**Plasma metabolites in people with diabetic kidney disease who later progressed (negative-ion LC-MS)**

Blood plasma was collected at baseline from people with diabetes whose chronic kidney disease went on to progress, and profiled by reversed-phase liquid chromatography–mass spectrometry in negative ionization mode. Every sample comes from a progressor, so there is no non-progressor or healthy comparison group. Uric acid, the end product of purine breakdown, is of particular interest because high blood urate is a recognised risk factor for kidney disease worsening.

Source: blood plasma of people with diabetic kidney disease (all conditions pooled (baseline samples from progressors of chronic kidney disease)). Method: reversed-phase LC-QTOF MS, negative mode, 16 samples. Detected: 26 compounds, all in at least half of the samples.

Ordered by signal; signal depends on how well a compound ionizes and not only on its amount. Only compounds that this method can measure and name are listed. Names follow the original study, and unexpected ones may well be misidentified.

1. Uric acid
2. Citric acid
3. Glucaric acid
4. Hypotaurine
5. 4-Methyl-2-oxopentanoic acid
6. Tryptophan
7. Uridine
8. Elaidic acid
9. Hippuric acid
10. Linoleic acid
11. Docosahexaenoic acid
12. Fructose
13. Glyceric acid
14. Aconitic acid
15. Stearic acid
16. Tyrosine
17. Arabinose [seen in 15 of 16]
18. Phenylacetic acid
19. Palmitoleic acid
20. 2-Hydroxybutyric acid
21. Deoxycholic acid [seen in 13 of 16]
22. Xanthine
23. Cortisone
24. Myristic acid
25. Adrenic acid
26. Cholic acid [seen in 11 of 16]

Uric acid ranks second, after EDTA, and xanthine, its immediate precursor, is also detected; impaired kidney excretion can raise both in plasma. Hippuric acid and phenylacetic acid are gut-microbial products normally cleared by the kidney.